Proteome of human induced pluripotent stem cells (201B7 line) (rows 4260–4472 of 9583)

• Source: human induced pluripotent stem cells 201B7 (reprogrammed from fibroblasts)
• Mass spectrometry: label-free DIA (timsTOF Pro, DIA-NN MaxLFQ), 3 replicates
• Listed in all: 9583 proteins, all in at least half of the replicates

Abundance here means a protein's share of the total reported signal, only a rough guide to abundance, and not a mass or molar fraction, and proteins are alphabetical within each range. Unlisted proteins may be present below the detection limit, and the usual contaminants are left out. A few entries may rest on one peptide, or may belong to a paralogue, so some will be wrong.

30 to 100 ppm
symbol	protein_name
ABI1	Abl interactor 1
ADPRS	ADP-ribosylhydrolase ARH3
AMMECR1	Nuclear protein AMMECR1
ARHGAP35	Rho GTPase-activating protein 35
ARHGEF18	Rho guanine nucleotide exchange factor 18
ASCC2	Activating signal cointegrator 1 complex subunit 2
ATR	Serine/threonine-protein kinase ATR
AURKA	Aurora kinase A
BCL2L13	Bcl-2-like protein 13
BCLAF1	Bcl-2-associated transcription factor 1
BCR	Breakpoint cluster region protein
BCS1L	Mitochondrial chaperone BCS1
BDH1	D-beta-hydroxybutyrate dehydrogenase, mitochondrial
BLOC1S1	Biogenesis of lysosome-related organelles complex 1 subunit 1
BOD1L1	Biorientation of chromosomes in cell division protein 1-like 1
BPGM	Bisphosphoglycerate mutase
BSCL2	Seipin
C18orf21	UPF0711 protein C18orf21
C1GALT1C1	C1GALT1-specific chaperone 1
C1orf198	Uncharacterized protein C1orf198
C8orf82	UPF0598 protein C8orf82
CAP2	Adenylyl cyclase-associated protein 2
CAPN2	Calpain-2 catalytic subunit
CAPN7	Calpain-7
CASP9	Caspase-9
CCDC146	Coiled-coil domain-containing protein 146
CCDC59	Thyroid transcription factor 1-associated protein 26
CCDC85C	Coiled-coil domain-containing protein 85C
CDC27	Cell division cycle protein 27 homolog
CDC7	Cell division cycle 7-related protein kinase
CDCA3	Cell division cycle-associated protein 3
CEP76	Centrosomal protein of 76 kDa
CETN3	Centrin-3
CHST14	Carbohydrate sulfotransferase 14
CKAP2	Cytoskeleton-associated protein 2
CKAP2L	Cytoskeleton-associated protein 2-like
CLK2	Dual specificity protein kinase CLK2
CNNM3	Metal transporter CNNM3
COL1A2	Collagen alpha-2(I) chain
COL5A1	Collagen alpha-1(V) chain
COX14	Cytochrome c oxidase assembly protein COX14
CRYM	Ketimine reductase mu-crystallin
CTTNBP2NL	CTTNBP2 N-terminal-like protein
DCAF11	DDB1- and CUL4-associated factor 11
DCAF16	DDB1- and CUL4-associated factor 16
DCP2	m7GpppN-mRNA hydrolase
DCTN6	Dynactin subunit 6
DDHD1	Phospholipase DDHD1
DDR1	Epithelial discoidin domain-containing receptor 1
DENND4C	DENN domain-containing protein 4C
DHRS1	Dehydrogenase/reductase SDR family member 1
DHX8	ATP-dependent RNA helicase DHX8
DLGAP5	Disks large-associated protein 5
DMAC2L	ATP synthase subunit s, mitochondrial
DOCK1	Dedicator of cytokinesis protein 1
DPCD	Protein DPCD
DPH2	2-(3-amino-3-carboxypropyl)histidine synthase subunit 2
DPY19L3	Protein C-mannosyl-transferase DPY19L3
EEF1AKMT2	EEF1A lysine methyltransferase 2
EHMT1	Histone-lysine N-methyltransferase EHMT1
EMC9	ER membrane protein complex subunit 9
EPG5	Ectopic P granules protein 5 homolog
ERMP1	Endoplasmic reticulum metallopeptidase 1
ESYT1	Extended synaptotagmin-1
FAM120B	Constitutive coactivator of peroxisome proliferator-activated receptor gamma
FAM169A	Soluble lamin-associated protein of 75 kDa
FGFR1	Fibroblast growth factor receptor 1
FOCAD	Focadhesin
FUNDC1	FUN14 domain-containing protein 1
FXN	Frataxin, mitochondrial
GATAD1	GATA zinc finger domain-containing protein 1
GEMIN7	Gem-associated protein 7
GLS	Glutaminase kidney isoform, mitochondrial
GPR107	Protein GPR107
GTPBP8	GTP-binding protein 8
GUSB	Beta-glucuronidase
GYG2	Glycogenin-2
HEATR5A	HEAT repeat-containing protein 5A
HERC4	Probable E3 ubiquitin-protein ligase HERC4
HMGN3	High mobility group nucleosome-binding domain-containing protein 3
HOOK2	Protein Hook homolog 2
IGDCC4	Immunoglobulin superfamily DCC subclass member 4
IKBKB	Inhibitor of nuclear factor kappa-B kinase subunit beta
IMMT	MICOS complex subunit MIC60
INO80C	INO80 complex subunit C
INPP5B	Type II inositol 1,4,5-trisphosphate 5-phosphatase
INTS10	Integrator complex subunit 10
INTS7	Integrator complex subunit 7
ITGA5	Integrin alpha-5
KATNB1	Katanin p80 WD40 repeat-containing subunit B1
KDM5B	Lysine-specific demethylase 5B
KIAA0319L	Dyslexia-associated protein KIAA0319-like protein
KNL1	Outer kinetochore KNL1 complex subunit KNL1
KYAT1	Kynurenine--oxoglutarate transaminase 1
LAMTOR4	Ragulator complex protein LAMTOR4
LIMA1	LIM domain and actin-binding protein 1
LRATD2	Protein LRATD2
LRCH4	Leucine-rich repeat and calponin homology domain-containing protein 4
LRIG1	Leucine-rich repeats and immunoglobulin-like domains protein 1
LRP2	Low-density lipoprotein receptor-related protein 2
LRRC42	Leucine-rich repeat-containing protein 42
MAN1B1	Endoplasmic reticulum mannosyl-oligosaccharide 1,2-alpha-mannosidase
MAPK14	Mitogen-activated protein kinase 14
MAPK9	Mitogen-activated protein kinase 9
MCAT	Malonyl-CoA-acyl carrier protein transacylase, mitochondrial
MEA1	Male-enhanced antigen 1
MEAF6	Chromatin modification-related protein MEAF6
MECP2	Methyl-CpG-binding protein 2
MELK	Maternal embryonic leucine zipper kinase
MNAT1	CDK-activating kinase assembly factor MAT1
MPHOSPH8	M-phase phosphoprotein 8
MPRIP	Myosin phosphatase Rho-interacting protein
MPV17L2	Mpv17-like protein 2
MRFAP1	MORF4 family-associated protein 1
MRPL48	Large ribosomal subunit protein mL48
MRTFA	Myocardin-related transcription factor A
MTIF2	Translation initiation factor IF-2, mitochondrial
MTMR6	Phosphatidylinositol-3,5-bisphosphate 3-phosphatase MTMR6
NANOG	Homeobox protein NANOG
NME2P1	Putative nucleoside diphosphate kinase
NOP10	H/ACA ribonucleoprotein complex subunit 3
NR2F6	Nuclear receptor subfamily 2 group F member 6
NSD1	Histone-lysine N-methyltransferase, H3 lysine-36 specific
NSD2	Histone-lysine N-methyltransferase NSD2
NUB1	NEDD8 ultimate buster 1
NUDCD3	NudC domain-containing protein 3
NUP42	Nucleoporin NUP42
NUS1	Dehydrodolichyl diphosphate synthase complex subunit NUS1
ORMDL3	ORM1-like protein 3
OSTF1	Osteoclast-stimulating factor 1
P3H2	Prolyl 3-hydroxylase 2
P3H4	Endoplasmic reticulum protein SC65
P4HA2	Prolyl 4-hydroxylase subunit alpha-2
PAXIP1	PAX-interacting protein 1
PCF11	Pre-mRNA cleavage complex 2 protein Pcf11
PDRG1	p53 and DNA damage-regulated protein 1
PGGHG	Protein-glucosylgalactosylhydroxylysine glucosidase
PGGT1B	Geranylgeranyl transferase type-1 subunit beta
PISD	Phosphatidylserine decarboxylase proenzyme, mitochondrial
PIWIL4	Piwi-like protein 4
PNPO	Pyridoxine-5'-phosphate oxidase
POLE4	DNA polymerase epsilon subunit 4
POLR3G	DNA-directed RNA polymerase III subunit RPC7
POMK	Protein O-mannose kinase
POP7	Ribonuclease P protein subunit p20
PPIP5K2	Inositol hexakisphosphate and diphosphoinositol-pentakisphosphate kinase 2
PPP4R1	Serine/threonine-protein phosphatase 4 regulatory subunit 1
PPP6R2	Serine/threonine-protein phosphatase 6 regulatory subunit 2
PRMT7	Protein arginine N-methyltransferase 7
PRPS1L1	Ribose-phosphate pyrophosphokinase 3
PTCD1	Pentatricopeptide repeat-containing protein 1, mitochondrial
PTP4A1	Protein tyrosine phosphatase type IVA 1
RAB11FIP1	Rab11 family-interacting protein 1
RAB38	Ras-related protein Rab-38
RAB3B	Ras-related protein Rab-3B
RAD54L2	Helicase ARIP4
RBIS	Ribosomal biogenesis factor
RCOR1	REST corepressor 1
RDH13	Retinol dehydrogenase 13
RMND5A	E3 ubiquitin-protein transferase RMND5A
RPP14	Ribonuclease P protein subunit p14
RPS6KA3	Ribosomal protein S6 kinase alpha-3
RPS6KB2	Ribosomal protein S6 kinase beta-2
RWDD4	RWD domain-containing protein 4
SAMD4B	Protein Smaug homolog 2
SDE2	Splicing regulator SDE2
SDF4	45 kDa calcium-binding protein
SDSL	Serine dehydratase-like
SELENOW	Selenoprotein W
SEPTIN3	Neuronal-specific septin-3
SETD1A	Histone-lysine N-methyltransferase SETD1A
SFN	14-3-3 protein sigma
SIRT3	NAD-dependent protein deacetylase sirtuin-3, mitochondrial
SLC25A10	Mitochondrial dicarboxylate carrier
SNIP1	Smad nuclear-interacting protein 1
SPAG9	C-Jun-amino-terminal kinase-interacting protein 4
SPG21	Maspardin
SPPL2B	Signal peptide peptidase-like 2B
STARD3NL	STARD3 N-terminal-like protein
STAT6	Signal transducer and activator of transcription 6
STIM1	Stromal interaction molecule 1
STK4	Serine/threonine-protein kinase 4
STX6	Syntaxin-6
SUCLG2	Succinate--CoA ligase [GDP-forming] subunit beta, mitochondrial
TACC2	Transforming acidic coiled-coil-containing protein 2
TEX264	Testis-expressed protein 264
TMEM147	BOS complex subunit TMEM147
TMEM245	Transmembrane protein 245
TMEM87A	Transmembrane protein 87A
TOR1AIP2	Torsin-1A-interacting protein 2
TRIM32	E3 ubiquitin-protein ligase TRIM32
TRIT1	tRNA dimethylallyltransferase
TRMT2A	tRNA (uracil-5-)-methyltransferase homolog A
TSR3	18S rRNA aminocarboxypropyltransferase
TYW3	tRNA wybutosine-synthesizing protein 3 homolog
UAP1	UDP-N-acetylhexosamine pyrophosphorylase
UBR1	E3 ubiquitin-protein ligase UBR1
UNC13B	Protein unc-13 homolog B
VCAN	Versican core protein
VPS11	Vacuolar protein sorting-associated protein 11 homolog
VPS26B	Vacuolar protein sorting-associated protein 26B
VPS26C	Vacuolar protein sorting-associated protein 26C
WAC	WW domain-containing adapter protein with coiled-coil
WASH6P	WAS protein family homolog 6
WBP4	WW domain-binding protein 4
WDR55	WD repeat-containing protein 55
WEE1	Wee1-like protein kinase
XPO6	Exportin-6
YBX2	Y-box-binding protein 2
YEATS2	YEATS domain-containing protein 2
YIPF1	Protein YIPF1
ZFP36L2	mRNA decay activator protein ZFP36L2
ZNF318	Zinc finger protein 318